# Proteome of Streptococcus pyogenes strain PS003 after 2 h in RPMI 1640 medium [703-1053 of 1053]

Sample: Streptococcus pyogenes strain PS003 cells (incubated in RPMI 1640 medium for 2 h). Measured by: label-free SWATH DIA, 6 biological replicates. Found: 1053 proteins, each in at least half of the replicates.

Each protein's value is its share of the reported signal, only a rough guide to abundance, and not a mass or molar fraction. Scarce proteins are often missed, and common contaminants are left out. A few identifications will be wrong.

rank,id,protein,share (ppm)
703,WP_023612610.1,hypothetical protein,40
704,WP_002985011.1,DUF1149 family protein,40
705,WP_023612216.1,signal peptidase I,40
706,WP_002983821.1,pantetheine-phosphate adenylyltransferase,40
707,WP_021733048.1,16S rRNA (cytidine(1402)-2'-O)-methyltransferase,40
708,WP_002985641.1,MBL fold metallo-hydrolase,40
709,atpH,ATP synthase subunit delta,39
710,WP_002994187.1,glycosyltransferase family 4 protein,39
711,WP_023612091.1,transcription-repair coupling factor,39
712,WP_011054183.1,cysteine desulfurase,39
713,WP_002988561.1,Asp-tRNA(Asn)/Glu-tRNA(Gln) amidotransferase subunit GatC,39
714,WP_002991082.1,nucleotidyltransferase,39
715,WP_002985048.1,PTS transporter subunit IIC,39
716,WP_023611906.1,type 1 glycerol-3-phosphate oxidase,38
717,WP_002989056.1,arginine regulator,38
718,WP_009880445.1,LLM class flavin-dependent oxidoreductase,37
719,WP_009880865.1,fructose-6-phosphate aldolase,37
720,WP_023612564.1,streptodornase B,37
721,WP_002995327.1,bifunctional folylpolyglutamate synthase/dihydrofolate synthase,37
722,WP_023612054.1,alpha-mannosidase,37
723,WP_023611888.1,DUF2829 domain-containing protein,36
724,WP_023612442.1,glycosyltransferase family 1 protein,36
725,WP_002986111.1,dUTP diphosphatase,36
726,WP_023612205.1,cyclomaltodextrin glucanotransferase,36
727,WP_002986029.1,adaptor protein MecA,36
728,WP_010921912.1,acylphosphatase,36
729,WP_002985686.1,lactoylglutathione lyase,36
730,WP_023612449.1,response regulator transcription factor,36
731,WP_023612053.1,3-dehydroquinate synthase,35
732,WP_002985862.1,iron-hydroxamate ABC transporter substrate-binding protein,35
733,WP_010922499.1,PDZ domain-containing protein,35
734,WP_002986504.1,deoxynucleoside kinase,35
735,WP_002992583.1,LacI family transcriptional regulator,34
736,WP_000728322.1,hypothetical protein,34
737,WP_023612012.1,diacylglycerol kinase family lipid kinase,34
738,WP_050336274.1,sugar kinase,34
739,WP_002983741.1,cupin domain-containing protein,32
740,WP_023611869.1,replication-associated recombination protein A,32
741,WP_023612394.1,PTS beta-glucoside transporter subunit IIBCA,32
742,WP_011018009.1,DUF1027 domain-containing protein,32
743,WP_002991154.1,ribosome small subunit-dependent GTPase A,32
744,WP_129758839.1,DUF4065 domain-containing protein,32
745,WP_023612197.1,CHAP domain-containing protein,32
746,WP_011285018.1,hypothetical protein,31
747,WP_002983360.1,PTS mannose/fructose/sorbose transporter subunit IIC,31
748,WP_011184383.1,cysteine desulfurase,31
749,WP_002991036.1,HAMP domain-containing histidine kinase,31
750,WP_023612540.1,trans-acting positive regulator,31
751,WP_002989010.1,class I SAM-dependent methyltransferase,30
752,WP_002984663.1,threonylcarbamoyl-AMP synthase,30
753,WP_002994809.1,LacI family transcriptional regulator,30
754,WP_011528225.1,N-acetylmannosamine-6-phosphate 2-epimerase,30
755,WP_129758818.1,YqeG family HAD IIIA-type phosphatase,30
756,WP_023611879.1,LysM peptidoglycan-binding domain-containing protein,30
757,WP_002991016.1,primosomal protein DnaI,29
758,WP_023612010.1,nucleoid-associated protein,29
759,WP_002985264.1,ABC transporter permease,29
760,WP_010922346.1,phosphopantothenate--cysteine ligase,29
761,WP_023611816.1,ATP synthase subunit C,29
762,WP_002982615.1,MarR family transcriptional regulator,29
763,WP_002985748.1,rRNA maturation RNase YbeY,29
764,WP_050336178.1,hypothetical protein,28
765,WP_002983488.1,YlxQ-related RNA-binding protein,28
766,WP_050336400.1,M protein trans-acting positive regulator,28
767,WP_023611984.1,hypothetical protein,28
768,WP_011018337.1,energy-coupling factor transporter ATPase,27
769,WP_023612168.1,chromosome segregation protein SMC,27
770,WP_023612567.1,DNA mismatch repair endonuclease MutL,27
771,WP_023612526.1,NUDIX domain-containing protein,27
772,WP_002983746.1,3-deoxy-7-phosphoheptulonate synthase,27
773,WP_021299377.1,metal ABC transporter ATP-binding protein,27
774,WP_031499440.1,ribosome maturation factor RimP,27
775,WP_002986585.1,metal ABC transporter ATP-binding protein,27
776,WP_002981964.1,23S rRNA (pseudouridine(1915)-N(3))-methyltransferase RlmH,27
777,WP_011054768.1,XRE family transcriptional regulator,27
778,aroC,Chorismate synthase,26
779,WP_011054370.1,DegV family protein,26
780,WP_050336419.1,insulinase family protein,26
781,WP_011054705.1,TlyA family RNA methyltransferase,26
782,WP_023612186.1,M-related protein Enn,26
783,WP_080262851.1,ABC-F family ATP-binding cassette domain-containing protein,26
784,WP_002992582.1,4-alpha-glucanotransferase,25
785,WP_023611836.1,DUF3013 family protein,25
786,WP_002994966.1,thymidine kinase,25
787,WP_014407741.1,16S rRNA (cytosine(967)-C(5))-methyltransferase RsmB,25
788,WP_002991426.1,energy-coupling factor transporter transmembrane protein EcfT,25
789,WP_002985576.1,hypothetical protein,25
790,WP_023612345.1,neutral zinc metallopeptidase,25
791,WP_002985266.1,ABC transporter permease,24
792,WP_011284696.1,diphosphomevalonate decarboxylase,24
793,WP_002984829.1,excinuclease ABC subunit UvrC,24
794,WP_023612584.1,formimidoylglutamase,24
795,WP_002989211.1,O-methyltransferase,24
796,WP_002990953.1,HlyC/CorC family transporter,24
797,WP_002989114.1,bifunctional methylenetetrahydrofolate dehydrogenase/methenyltetrahydrofolate cyclohydrolase,24
798,WP_002990434.1,streptolysin associated protein SagD,23
799,WP_010922483.1,lipase,23
800,WP_002987923.1,phosphoadenosine phosphosulfate reductase,23
801,WP_080262819.1,CCA tRNA nucleotidyltransferase,23
802,WP_021340786.1,YSIRK-targeted surface antigen transcriptional regulator,23
803,WP_002984641.1,sortase,23
804,WP_023611960.1,PTS system sugar-specific permease component,23
805,WP_023612097.1,5-(carboxyamino)imidazole ribonucleotide mutase,23
806,WP_002986527.1,pyrroline-5-carboxylate reductase,22
807,WP_002990974.1,site-specific tyrosine recombinase XerD,22
808,WP_050336384.1,restriction endonuclease subunit S,22
809,WP_002983199.1,holo-ACP synthase,22
810,WP_023611969.1,tRNA (guanosine(37)-N1)-methyltransferase TrmD,22
811,WP_023612192.1,response regulator transcription factor,22
812,WP_002991432.1,CDP-diacylglycerol--glycerol-3-phosphate 3-phosphatidyltransferase,22
813,WP_002991890.1,sensor histidine kinase,22
814,WP_023612169.1,NAD(P)H-dependent oxidoreductase,22
815,WP_023611988.1,SDR family NAD(P)-dependent oxidoreductase,22
816,WP_010922441.1,UDP-N-acetylmuramoyl-tripeptide--D-alanyl-D-alanine ligase,22
817,WP_002991067.1,serine/threonine transporter SstT,21
818,WP_023612593.1,glycyl radical protein,21
819,WP_023612371.1,HAD family hydrolase,21
820,WP_012560521.1,DUF969 domain-containing protein,21
821,WP_011054497.1,VOC family protein,21
822,WP_023612056.1,recombination regulator RecX,21
823,WP_023612006.1,amidase,20
824,WP_012560634.1,tRNA (adenosine(37)-N6)-dimethylallyltransferase MiaA,20
825,WP_023612098.1,phosphoribosylformylglycinamidine cyclo-ligase,20
826,WP_023612515.1,cell division protein FtsQ/DivIB,20
827,yidC1,Membrane protein insertase YidC 1,20
828,WP_010922170.1,"hydroxymethylglutaryl-CoA reductase, degradative",20
829,WP_002985941.1,transcriptional repressor NrdR,20
830,WP_020905408.1,DUF956 family protein,20
831,WP_080262828.1,rRNA pseudouridine synthase,20
832,WP_002994152.1,SsrA-binding protein SmpB,20
833,WP_002989220.1,transcriptional regulator,20
834,WP_023611928.1,heat-inducible transcriptional repressor HrcA,19
835,WP_011017769.1,DUF1836 domain-containing protein,19
836,WP_002986328.1,peroxide-responsive transcriptional repressor PerR,19
837,WP_023611899.1,class 1b ribonucleoside-diphosphate reductase subunit alpha,18
838,WP_023611811.1,V-type ATP synthase subunit I,18
839,WP_023612254.1,DNA polymerase III subunit gamma/tau,18
840,WP_023612108.1,phosphoribosylamine--glycine ligase,18
841,dinB,DNA polymerase IV,18
842,WP_010922049.1,ABC transporter permease,18
843,WP_002988132.1,tRNA pseudouridine(38-40) synthase TruA,18
844,WP_011017679.1,thymidylate synthase,18
845,WP_002993834.1,V-type ATP synthase subunit K,18
846,WP_023611828.1,hypothetical protein,18
847,WP_002989129.1,DUF2140 family protein,18
848,WP_010922805.1,ParB/RepB/Spo0J family partition protein,17
849,WP_011528539.1,hypothetical protein,17
850,WP_023612592.1,formate--tetrahydrofolate ligase,17
851,WP_023612310.1,U32 family peptidase,17
852,WP_023612473.1,DUF2130 domain-containing protein,17
853,WP_023612483.1,citrate (pro-3S)-lyase subunit beta,17
854,WP_002989626.1,alkylphosphonate utilization protein,17
855,WP_011054365.1,NAD(P)/FAD-dependent oxidoreductase,17
856,WP_023612100.1,phosphoribosylaminoimidazolesuccinocarboxamide synthase,17
857,WP_023612228.1,peptide cleavage/export ABC transporter,17
858,WP_002983693.1,DUF402 domain-containing protein,17
859,WP_002984591.1,putative DNA-binding protein,17
860,WP_080032254.1,GntR family transcriptional regulator,17
861,WP_002984743.1,ABC transporter permease,17
862,WP_023612325.1,ATP-dependent nuclease subunit B,16
863,WP_010922349.1,ABC transporter permease,16
864,WP_014635676.1,LacI family transcriptional regulator,16
865,WP_002987925.1,nuclease,16
866,WP_020905037.1,DUF1694 domain-containing protein,16
867,WP_023612406.1,carbonic anhydrase,16
868,WP_023612273.1,LytR family transcriptional regulator,16
869,WP_023611996.1,mannosyl-glycoprotein endo-beta-N-acetylglucosaminidase,16
870,WP_002982011.1,YitT family protein,16
871,WP_002989760.1,DNA-binding protein,16
872,WP_002992108.1,DeoR/GlpR transcriptional regulator,16
873,WP_023611979.1,single-stranded-DNA-specific exonuclease RecJ,16
874,WP_129758849.1,aminodeoxychorismate synthase component I,16
875,WP_023612339.1,"HAD hydrolase, family IA, variant 1",15
876,WP_032465598.1,ribonuclease M5,15
877,WP_002990246.1,LysR family transcriptional regulator,15
878,WP_002990577.1,prolipoprotein diacylglyceryl transferase,15
879,WP_023612057.1,sensor histidine kinase,15
880,WP_023612026.1,rhodanese-related sulfurtransferase,15
881,WP_002990984.1,RNA methyltransferase,15
882,WP_023612125.1,SNF2 helicase-associated domain protein,14
883,WP_023612385.1,NAD(P)/FAD-dependent oxidoreductase,14
884,WP_002989829.1,cysteine desulfurase,14
885,WP_023612022.1,FtsX-like permease family protein,14
886,WP_023612490.1,DNA polymerase III subunit delta,14
887,WP_023611980.1,FAD:protein FMN transferase,14
888,WP_002982833.1,mechanosensitive ion channel family protein,13
889,WP_002995607.1,DUF3114 domain-containing protein,13
890,WP_023612043.1,peptide ABC transporter substrate-binding protein,13
891,WP_023611812.1,acetyl-CoA C-acetyltransferase,13
892,WP_023611915.1,S-ribosylhomocysteine lyase,13
893,WP_002993908.1,restriction endonuclease subunit S,13
894,WP_023611855.1,BglG family transcription antiterminator,13
895,WP_002985439.1,pyridoxal phosphate-dependent aminotransferase,13
896,WP_002994177.1,glycosyltransferase,13
897,WP_011285213.1,ABC transporter ATP-binding protein,13
898,WP_002984836.1,response regulator transcription factor,12
899,WP_023612293.1,GAF domain-containing protein,12
900,WP_010922567.1,Na/Pi cotransporter family protein,12
901,WP_002987790.1,class I SAM-dependent methyltransferase,12
902,WP_002994254.1,ABC transporter ATP-binding protein,12
903,WP_011888701.1,DUF334 domain-containing protein,12
904,WP_002991271.1,PTS sugar transporter subunit IIB,12
905,WP_009880440.1,cardiolipin synthase,12
906,WP_023612248.1,HAD family hydrolase,12
907,WP_011054926.1,CopY/TcrY family copper transport repressor,12
908,WP_023612198.1,YSIRK signal domain/LPXTG anchor domain surface protein,12
909,WP_002982188.1,transcriptional regulator Spx,11
910,WP_023612436.1,DNA primase,11
911,WP_002994052.1,chorismate mutase,11
912,WP_023611934.1,ABC transporter permease,11
913,WP_010921879.1,MurR/RpiR family transcriptional regulator,11
914,WP_021733873.1,alpha/beta hydrolase,11
915,WP_021775544.1,anaerobic ribonucleoside-triphosphate reductase activating protein,11
916,WP_002986679.1,Holliday junction branch migration DNA helicase RuvB,11
917,WP_002985902.1,metallophosphoesterase,11
918,WP_002989837.1,AI-2E family transporter,11
919,WP_023612433.1,glycosyltransferase family 2 protein,11
920,WP_002990670.1,ribonuclease III,11
921,WP_002984924.1,LysR family transcriptional regulator,11
922,WP_020905222.1,23S rRNA m(5)C methyltransferase,11
923,WP_010922339.1,pyridoxamine kinase,11
924,WP_002984598.1,tyrosine recombinase XerS,10
925,WP_002986450.1,transcriptional regulator,10
926,WP_023612430.1,glycosyltransferase,10
927,WP_023612204.1,sugar ABC transporter permease,10
928,WP_023612105.1,amidophosphoribosyltransferase,10
929,WP_002984988.1,GTP pyrophosphokinase family protein,10
930,WP_002984547.1,lipoate--protein ligase family protein,10
931,WP_002993300.1,XRE family transcriptional regulator,9.7
932,WP_002779755.1,conjugal transfer protein,9.7
933,WP_023612321.1,transporter substrate-binding domain-containing protein,9.7
934,WP_023612510.1,tRNA1(Val) (adenine(37)-N6)-methyltransferase,9.6
935,WP_002990245.1,uracil permease,9.5
936,WP_002981916.1,serine hydrolase,9.4
937,WP_002982731.1,type II toxin-antitoxin system RelE/ParE family toxin,9.3
938,WP_002990826.1,hypothetical protein,9.2
939,WP_002986713.1,acyl carrier protein,9.1
940,WP_023612258.1,beta-glucuronidase,9.1
941,WP_002982312.1,CtsR family transcriptional regulator,9
942,WP_023612488.1,cadmium-translocating P-type ATPase,8.9
943,WP_023612489.1,amino acid ABC transporter ATP-binding protein,8.6
944,WP_030126063.1,MBL fold metallo-hydrolase,8.5
945,WP_002986440.1,hypothetical protein,8.3
946,WP_002984974.1,mevalonate kinase,8.3
947,WP_002984985.1,response regulator transcription factor,8.2
948,WP_023612413.1,DUF2207 domain-containing protein,8
949,WP_002984115.1,PaaI family thioesterase,7.6
950,WP_023612028.1,FAD-binding oxidoreductase,7.6
951,WP_023611865.1,16S rRNA (uracil(1498)-N(3))-methyltransferase,7.6
952,WP_023612408.1,ABC transporter permease,7.4
953,WP_002988079.1,DNA-damage-inducible protein J,7.4
954,WP_010922080.1,N4-gp56 family major capsid protein,7.4
955,WP_021733904.1,aminodeoxychorismate/anthranilate synthase component II,7.3
956,WP_002990960.1,phosphatase PAP2 family protein,7.2
957,WP_002983307.1,N-acetylmuramidase,7.2
958,WP_011054745.1,hypothetical protein,7.2
959,WP_129758822.1,streptolysin associated protein SagC,7.1
960,WP_020837518.1,glycoside hydrolase family 125 protein,7.1
961,WP_023612225.1,D-alanyl-lipoteichoic acid biosynthesis protein DltB,7.1
962,WP_023612237.1,response regulator transcription factor,7
963,WP_002984858.1,TIGR00159 family protein,6.8
964,WP_076637008.1,5-(carboxyamino)imidazole ribonucleotide synthase,6.8
965,WP_002983592.1,phospho-N-acetylmuramoyl-pentapeptide-transferase,6.6
966,WP_050336162.1,CHAP domain-containing protein,6.5
967,WP_023612076.1,MFS transporter,6.5
968,WP_002985757.1,YozE family protein,6.4
969,WP_002985167.1,DUF2304 domain-containing protein,6.4
970,WP_021299427.1,nicotine adenine dinucleotide glycohydrolase,6.4
971,WP_002994668.1,low molecular weight phosphotyrosine protein phosphatase,6.4
972,WP_002984890.1,DnaD domain protein,6.4
973,WP_023612589.1,insulinase family protein,6.3
974,WP_002985912.1,HD domain-containing protein,6.2
975,WP_002985536.1,glycosyl hydrolase 25 family protein,6.2
976,WP_002992347.1,polyprenyl synthetase family protein,6
977,WP_010921897.1,class I SAM-dependent methyltransferase,5.9
978,WP_002984102.1,YihY/virulence factor BrkB family protein,5.8
979,WP_023612223.1,sodium:alanine symporter family protein,5.7
980,WP_023611921.1,D-alanyl-D-alanine carboxypeptidase family protein,5.6
981,WP_023611820.1,pilus ancillary protein 1,5.6
982,WP_080032277.1,ABC transporter permease/substrate-binding protein,5.6
983,WP_002989835.1,gamma-glutamyl-gamma-aminobutyrate hydrolase family protein,5.6
984,WP_002983781.1,response regulator,5.6
985,WP_002982339.1,RidA family protein,5.5
986,WP_002983037.1,Crp/Fnr family transcriptional regulator,5.5
987,WP_010922609.1,ATP-dependent DNA helicase RecG,5.5
988,WP_002986113.1,epoxyqueuosine reductase QueH,5.4
989,WP_028797157.1,A/G-specific adenine glycosylase,5.3
990,WP_050336097.1,histidine phosphatase family protein,5.3
991,WP_023612039.1,hypothetical protein,5.2
992,WP_011285010.1,hypothetical protein,5.2
993,WP_002995374.1,ABC transporter ATP-binding protein,5.2
994,WP_023612393.1,ribonuclease HIII,5.2
995,WP_011285005.1,hypothetical protein,5.2
996,WP_023612247.1,bifunctional 4-hydroxy-2-oxoglutarate aldolase/2-dehydro-3-deoxy-phosphogluconate aldolase,5
997,WP_023612429.1,DUF2142 domain-containing protein,4.9
998,WP_002985505.1,DUF1934 domain-containing protein,4.9
999,WP_002984671.1,4-oxalocrotonate tautomerase,4.9
1000,WP_023612099.1,DNA repair protein RecO,4.8
1001,WP_020905458.1,ATP-binding cassette domain-containing protein,4.7
1002,WP_023612390.1,3'-5' exonuclease,4.6
1003,WP_023612034.1,hypothetical protein,4.6
1004,WP_023612229.1,DUF975 family protein,4.6
1005,WP_000691758.1,tetracycline resistance ribosomal protection protein Tet(O),4.6
1006,WP_011285011.1,hypothetical protein,4.5
1007,WP_023612262.1,ABC transporter ATP-binding protein,4.5
1008,WP_023611902.1,membrane protein,4.5
1009,WP_023612381.1,ATP-dependent RecD-like DNA helicase,4.4
1010,WP_023612044.1,hypothetical protein,4.4
1011,WP_002993949.1,HAMP domain-containing histidine kinase,4.4
1012,WP_023612478.1,citrate lyase subunit alpha,4.3
1013,WP_002992549.1,nucleoside deaminase,4.2
1014,WP_023612035.1,YeiH family putative sulfate export transporter,4.2
1015,WP_023612130.1,hypothetical protein,4.1
1016,WP_023611962.1,oxygen-independent coproporphyrinogen III oxidase,4.1
1017,WP_002989605.1,DUF3862 domain-containing protein,4.1
1018,WP_002982821.1,bifunctional hydroxymethylpyrimidine kinase/phosphomethylpyrimidine kinase,4
1019,WP_023612414.1,SUF system NifU family Fe-S cluster assembly protein,4
1020,WP_010921923.1,pyruvate formate lyase-activating protein,4
1021,WP_023612521.1,peptide-methionine (R)-S-oxide reductase,3.7
1022,WP_002992749.1,DUF4651 domain-containing protein,3.6
1023,WP_010922717.1,HAMP domain-containing histidine kinase,3.6
1024,WP_129758841.1,DUF1366 domain-containing protein,3.6
1025,WP_002982870.1,50S ribosomal protein L28,3.6
1026,WP_023611884.1,3-oxoacyl-ACP reductase,3.5
1027,WP_050336299.1,16S rRNA (guanine(966)-N(2))-methyltransferase RsmD,3.5
1028,WP_002984424.1,deoxyribonuclease,3.5
1029,WP_023610708.1,YitT family protein,3.4
1030,WP_129758835.1,DUF1533 domain-containing protein,3.4
1031,WP_002992788.1,23S rRNA (adenine(2503)-C(2))-methyltransferase RlmN,3.3
1032,WP_011528959.1,GntR family transcriptional regulator,3
1033,WP_023612369.1,GntR family transcriptional regulator,3
1034,WP_023611995.1,lipase,2.8
1035,WP_023612529.1,LPXTG cell wall anchor domain-containing protein,2.8
1036,WP_002984095.1,N-acetyltransferase,2.8
1037,WP_002985844.1,DNA polymerase III subunit delta',2.6
1038,WP_002416364.1,TetR/AcrR family transcriptional regulator,2.5
1039,WP_023612135.1,ABC transporter permease,2.4
1040,WP_011017287.1,PLP-dependent transferase,2.3
1041,WP_010921993.1,coenzyme F420-0:L-glutamate ligase,2.2
1042,WP_011285012.1,LPXTG cell wall anchor domain-containing protein,2.1
1043,WP_023612451.1,NAD-dependent deacetylase,2.1
1044,WP_023612173.1,UDP-glucose/GDP-mannose dehydrogenase family protein,2
1045,WP_023612370.1,DNA-binding protein WhiA,2
1046,WP_023612404.1,D-alanyl-D-alanine carboxypeptidase,2
1047,WP_002986890.1,oxidoreductase,2
1048,WP_002995354.1,ClC family H(+)/Cl(-) exchange transporter,1.9
1049,WP_023612487.1,Gfo/Idh/MocA family oxidoreductase,1.8
1050,WP_002982520.1,ABC transporter permease,1.7
1051,WP_023079098.1,arsenate reductase (glutaredoxin),1.7
1052,WP_011285547.1,cytidine deaminase,0.93
1053,WP_032465531.1,hypothetical protein,0.45